# Visinin-like protein 1 (VSNL1) in Bos taurus

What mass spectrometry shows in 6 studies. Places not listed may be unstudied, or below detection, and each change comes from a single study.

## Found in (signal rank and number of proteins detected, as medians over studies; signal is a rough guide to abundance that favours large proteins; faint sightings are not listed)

  cerebral cortex | rank 120 of 1200 (1 study)
  arcuate nucleus | rank 950 of 4300 (1 study)
  vitreous humor | rank 560 of 1200 (1 study)
  submandibular gland | rank 1300 of 3100 (1 study)
  kidney | rank 3500 of 5200 (1 study)

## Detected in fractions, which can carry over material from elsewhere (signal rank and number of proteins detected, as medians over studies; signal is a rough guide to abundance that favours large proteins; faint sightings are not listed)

  rod outer segments, membranes | rank 430 of 2900 (1 study)
  vitreous humor, extracellular vesicles | rank 260 of 970 (1 study)